## PLAU – Urokinase-type plasminogen activator, Homo sapiens [P00749] (entries 1 to 187 of 375)

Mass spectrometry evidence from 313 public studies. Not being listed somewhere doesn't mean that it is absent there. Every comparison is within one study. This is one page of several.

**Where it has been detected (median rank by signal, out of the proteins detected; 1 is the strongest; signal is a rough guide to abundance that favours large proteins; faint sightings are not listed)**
urine; #200 of 900 (13 studies, middle half 150 to 320)
bronchial epithelial cells (Homo sapiens with Severe acute respiratory syndrome coronavirus 2); #500 of 5400 (1 study)
renal proximal tubular epithelial cells; #680 of 7500 (1 study)
renal proximal tubular epithelial cells (Homo sapiens with BK polyomavirus); #790 of 7500 (1 study)
bronchial epithelial cells (Homo sapiens with Severe acute respiratory syndrome-related coronavirus); #710 of 5400 (1 study)
CFPAC-1 cells; #490 of 2200 (2 studies, 190 to 790)
pancreatic cancer cell lines; #760 of 3500 (1 study)
bronchial epithelial cells; #980 of 5500 (1 study)
DKFZ-BT40 cells; #1100 of 5600 (1 study)
PL45 cells; #750 of 2500 (1 study)
BT40 cells; #1000 of 4600 (1 study)
Panc 10.05 cells; #1400 of 5500 (1 study)
low-grade serous ovarian cancer cells; #1100 of 3400 (1 study)
N/TERT-1 keratinocytes; #1600 of 6900 (1 study)
trophectoderm stem cells; #1100 of 3000 (1 study)
organotypic epidermis; #1700 of 6700 (1 study)
DKFZ-BT66 cells; #1600 of 5700 (1 study)
DU145 cells; #1700 of 6200 (2 studies, 860 to 2500)
MRC-5 cells; #1700 of 5900 (1 study)
placenta barrier model; #1900 of 7000 (1 study)
amniotic fluid cells; #1200 of 2700 (1 study)
WI-38 cells; #1200 of 2500 (1 study)
LM2 cells; #2000 of 7400 (1 study)
hTERT RPE-1 cells; #2100 of 7100 (3 studies, 2000 to 5600)
Calu-3 cells; #2200 of 7400 (2 studies, 1100 to 3300)
astrocytes (Homo sapiens with Severe acute respiratory syndrome coronavirus 2); #1900 of 5600 (1 study)
astrocytes (Homo sapiens with Human immunodeficiency virus 1 with Severe acute respiratory syndrome coronavirus 2); #1900 of 5600 (1 study)
HT-1080 cells; #2000 of 6200 (4 studies, 1600 to 2100)
MRC-5 cells (Homo sapiens with Simian adenovirus Y25 with Severe acute respiratory syndrome coronavirus 2); #2000 of 5900 (1 study)
HPAF-II cells; #1600 of 3800 (2 studies, 1500 to 1700)
kidney tubular epithelial cells; #2600 of 9200 (1 study)
HFFF-TERT fibroblasts (Homo sapiens with Human betaherpesvirus 5); #2400 of 7800 (1 study)
astrocytes; #1900 of 4800 (2 studies, 1400 to 2400)
keratinocytes; #1800 of 4100 (4 studies, 1600 to 3000)
iPSC-derived astrocytes (Homo sapiens with JC polyomavirus); #2500 of 7600 (1 study)
ACHN cells; #1700 of 3400 (1 study)
SU.86.86 cells; #2600 of 7900 (1 study)
ES-2 cells; #2000 of 4800 (1 study)
OKF6/TERT1 cells; #1900 of 4100 (1 study)
NCI-H1568 cells; #2500 of 7200 (1 study)
bladder cancer cell lines; #2100 of 4900 (1 study)
NCI-H838 cells; #1700 of 3100 (1 study)
RD cells; #2600 of 7700 (2 studies, 1400 to 3900)
RPTEC/TERT1 cells; #1700 of 3300 (2 studies, 1100 to 2400)
HFF-1 cells (Homo sapiens with Human betaherpesvirus 5); #2100 of 5100 (1 study)
endothelial cells; #2000 of 4300 (1 study)
ECRF24 cells; #1700 of 3300 (1 study)
SNU-423 cells; #2500 of 6600 (1 study)
TIG-3 cells; #2500 of 6700 (1 study)
fibroblasts (Homo sapiens with Human betaherpesvirus 5); #2600 of 6900 (1 study)
NCI-H1975 cells; #1700 of 3000 (1 study)
fibroblasts; #2600 of 7000 (2 studies, 2200 to 3000)
SW1990 cells; #2700 of 7000 (1 study)
SUIT-2 cells; #1600 of 2500 (1 study)
neutrophils; #2000 of 3900 (2 studies, 1700 to 2300)
Caki-1 cells; #1900 of 3400 (1 study)
UM-UC-3 cells; #2100 of 4100 (2 studies, 1700 to 2500)
mesangial cells; #2700 of 6800 (1 study)
limbal epithelial stem cells; #2100 of 4100 (1 study)
PC-3 cells; #2600 of 6400 (9 studies, middle half 2200 to 4200)
bone marrow mesenchymal stem cells; #2800 of 7100 (1 study)
3D bone model; #1900 of 3300 (1 study)
low-grade serous ovarian carcinoma cell lines; #2500 of 5500 (1 study)
Capan-2 cells; #2000 of 3700 (2 studies, 1400 to 2600)
metastatic pancreatic ductal adenocarcinoma tumor; #2800 of 7000 (1 study)
AsPC-1 cells; #2300 of 4600 (2 studies, 1600 to 2900)
HSMM-C3 cells; #2200 of 4100 (1 study)
HUVEC; #2800 of 6500 (3 studies, 2300 to 5500)
RD cells (Homo sapiens with Enterovirus A71); #1800 of 2600 (1 study)
THP-1 macrophages (Homo sapiens with Vaccinia virus); #3000 of 7200 (1 study)
osteoblasts; #2900 of 7100 (1 study)
Calu-3 cells (Homo sapiens with Severe acute respiratory syndrome coronavirus 2); #3000 of 7400 (3 studies, 2500 to 3200)
MDA-MB-231 cells; #2500 of 4900 (21 studies, middle half 1800 to 3000)
fibroblasts (Homo sapiens with Murine respirovirus); #3100 of 7300 (1 study)
epithelial cells; #1900 of 2900 (1 study)
coronary artery endothelial cells; #2000 of 3100 (1 study)
head and neck squamous cell carcinoma tumor; #3500 of 9200 (1 study)
colorectal cancer organoid cells; #2500 of 4700 (2 studies, 1800 to 3200)
HPAC cells; #2400 of 4300 (2 studies, 1100 to 3700)
monocyte-derived macrophages; #2800 of 5700 (3 studies, 1500 to 3300)
EBC-1 cells; #3200 of 7100 (1 study)
PEO1 cells; #3000 of 6300 (1 study)
HK-2 cells (Homo sapiens with Severe acute respiratory syndrome coronavirus 2); #2500 of 4300 (1 study)
pleura; #2900 of 5500 (1 study)
tumor pericytes; #2900 of 5600 (1 study)
U-87 MG cells; #3500 of 7900 (2 studies, 2500 to 4400)
dermal microvascular endothelial cells; #3200 of 6700 (2 studies, 2500 to 4000)
PANC-1 cells; #3400 of 7200 (4 studies, 2900 to 5400)
MIA PaCa-2 cells; #2800 of 4900 (3 studies, 2100 to 3600)
U251 cells; #3000 of 5400 (1 study)
iPSC-derived astrocytes; #3300 of 6900 (3 studies, 1600 to 3700)
luminal progenitor cells; #3100 of 5800 (1 study)
mesenchymal stem cells; #3400 of 7200 (2 studies, 2700 to 4200)
Hs 578T cells; #3200 of 5800 (1 study)
blood neutrophils; #2800 of 4400 (4 studies, 1100 to 3100)
lung microvascular endothelial cells; #2800 of 4600 (1 study)
EGI-1 cells; #3200 of 5800 (1 study)
HFFF2 cells (Homo sapiens with Human betaherpesvirus 5); #3400 of 6800 (1 study)
H4 cells; #3000 of 5100 (1 study)
H441 cells; #3700 of 7700 (2 studies, 3100 to 4300)
OE33 cells; #3100 of 5500 (1 study)
MFM223 and MDA-MB-231 cells; #3600 of 6900 (1 study)
EA.hy926 cells; #3800 of 7900 (2 studies, 3300 to 4300)
dermal fibroblasts; #3500 of 6400 (3 studies, 3000 to 5000)
HCT116 cells; #3800 of 7400 (3 studies, 3400 to 6100)
AML cells; #3400 of 6200 (2 studies, 2500 to 4400)
iPSC-derived myoblasts; #3300 of 5700 (1 study)
giant cell tumor of bone cells; #3700 of 7000 (1 study)
Caco-2 cells (Homo sapiens with Severe acute respiratory syndrome coronavirus 2); #3800 of 7400 (1 study)
pancreatic tumor; #4000 of 8200 (2 studies, 4000 to 4100)
cardiac endothelial cells; #4100 of 8400 (1 study)
blood outgrowth endothelial cells; #4100 of 8300 (1 study)
lung endothelial cells; #4200 of 8500 (1 study)
urothelial cells (Homo sapiens with BK polyomavirus); #3900 of 7500 (1 study)
A431 cells; #4000 of 8000 (2 studies, 3500 to 4600)
urothelial cells; #3900 of 7500 (1 study)
RPE1 cells; #3300 of 5100 (2 studies, 2900 to 3700)
HPNE cells; #3200 of 4900 (1 study)
SCaBER cells; #3400 of 5400 (1 study)
SK-N-SH cells (Homo sapiens with Severe acute respiratory syndrome coronavirus 2); #3200 of 4600 (1 study)
IMR-90 cells; #4100 of 7500 (1 study)
foreskin fibroblasts; #3300 of 4800 (1 study)
kidney endothelial cells; #4400 of 8500 (1 study)
SNU-C5 cells (Homo sapiens with Escherichia coli); #4600 of 9100 (1 study)
BT-549 cells; #4100 of 7500 (1 study)
cancer-associated fibroblasts; #3800 of 6400 (1 study)
OECM-1 cells; #3900 of 6700 (1 study)
soleus muscle; #3700 of 5800 (1 study)
A549-hACE2 cells (Homo sapiens with Severe acute respiratory syndrome coronavirus 2); #4000 of 6700 (1 study)
A549-hACE2 cells; #4000 of 6700 (1 study)
A549 cells (Homo sapiens with Influenza A virus); #4000 of 6800 (2 studies, 3000 to 5000)
skin organoid epidermis; #4200 of 7100 (1 study)
A549 cells; #4300 of 7400 (5 studies, 3400 to 5500)
GAMG cells; #4100 of 7000 (2 studies, 3700 to 4600)
KYSE-270 cells; #4600 of 8300 (1 study)
HFF-1 cells; #3900 of 6000 (2 studies, 2000 to 5900)
RKO cells; #4300 of 7100 (2 studies, 3700 to 4800)
ovarian clear cell carcinoma cells; #4000 of 6100 (1 study)
HFFF2 cells; #4100 of 6700 (1 study)
U2OS cells; #4800 of 8800 (2 studies, 3000 to 6600)
endothelial colony forming cells; #4700 of 8300 (1 study)
OV81.2 cells; #4400 of 7200 (1 study)
cholangiocytes; #4500 of 7500 (1 study)
U-937 cells; #4000 of 5800 (1 study)
Hep3B2.1-7 cells; #4300 of 6600 (1 study)
microglia; #4600 of 7200 (1 study)
colon cancer cells; #4200 of 6100 (1 study)
iPSC-derived neurons; #4400 of 6600 (1 study)
brain endothelial cells; #5000 of 8500 (1 study)
iPSC-derived endothelial cells; #4500 of 6700 (1 study)
RC-K8 cells; #4900 of 7800 (1 study)
proximal tubular epithelial cells; #4400 of 6400 (1 study)
cancer cell lines; #4600 of 6600 (1 study)
lung; #5600 of 9800 (2 studies, 4600 to 6500)
osteosarcoma cells; #4700 of 7100 (1 study)
SNU-C5 cells; #5100 of 8000 (1 study)
BLM cells; #5000 of 7700 (1 study)
LPS141 cells; #5200 of 8200 (1 study)
gastric cancer cell lines; #5100 of 7500 (1 study)
1BR3-hTERT cells; #5200 of 7400 (1 study)
MCF7 cells; #5700 of 8600 (1 study)
PSN1 cells; #6000 of 8900 (1 study)

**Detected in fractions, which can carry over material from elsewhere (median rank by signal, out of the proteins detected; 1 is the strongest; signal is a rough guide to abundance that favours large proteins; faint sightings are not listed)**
HCC4011 cells, culture medium; #1 of 850 (1 study)
fibroblasts, culture medium; #3 of 400 (1 study)
SUIT-2 cells, culture medium; #22 of 1900 (1 study)
A431 cells, culture medium; #27 of 1100 (1 study)
RL95-2 cells, extracellular vesicles; #35 of 1400 (1 study)
HNSCC cell lines, culture medium; #71 of 3000 (1 study)
MIA PaCa-2 cells, culture medium; #68 of 2500 (3 studies, 25 to 160)
Capan-2 cells, culture medium; #32 of 560 (1 study)
PANC-1 cells, culture medium; #55 of 1600 (3 studies, 46 to 100)
iPSC-derived astrocytes, culture medium; #81 of 3100 (1 study)
HBEC34-KT cells, culture medium; #58 of 1400 (1 study)
N/TERT keratinocytes, culture medium; #48 of 740 (1 study)
pancreatic cancer cell lines, culture medium; #99 of 2900 (2 studies, 31 to 170)
H2228 cells, culture medium; #71 of 1300 (1 study)
HCC4006 cells, culture medium; #67 of 850 (1 study)
H1975 cells, culture medium; #80 of 1200 (1 study)
RKO cells, culture medium; #120 of 2200 (1 study)
HaCaT cells, culture medium; #87 of 1100 (3 studies, 72 to 140)
colorectal cancer organoids, culture medium; #170 of 3700 (1 study)
keratinocytes, culture medium; #100 of 1400 (2 studies, 13 to 200)
pancreatic cancer cell lines, cell surface; #170 of 3600 (1 study)
MDA-MB-231 cells, culture medium; #150 of 2700 (3 studies, 90 to 150)
A549 cells, culture medium; #150 of 2900 (2 studies, 130 to 180)
urine, extracellular vesicles; #140 of 1900 (4 studies, 97 to 150)
UM-UC-3 cells, extracellular matrix; #81 of 650 (1 study)